# Oryza sativa Os01g0348600 Os01g0348600 protein

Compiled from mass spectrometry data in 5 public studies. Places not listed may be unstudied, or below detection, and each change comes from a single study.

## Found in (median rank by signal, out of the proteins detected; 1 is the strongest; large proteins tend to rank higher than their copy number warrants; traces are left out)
• shoot (Oryza sativa with Rhizoctonia solani); #340 of 4300 (1 study)
• shoot; #500 of 4300 (1 study)
• seedling; #620 of 4200 (1 study)
• leaf; #920 of 7500 (3 studies, 740 to 1100)
• seed; #1600 of 6000 (1 study)

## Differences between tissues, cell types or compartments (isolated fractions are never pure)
• seed vs leaf [Oryza sativa]: 1.8x lower (n=3)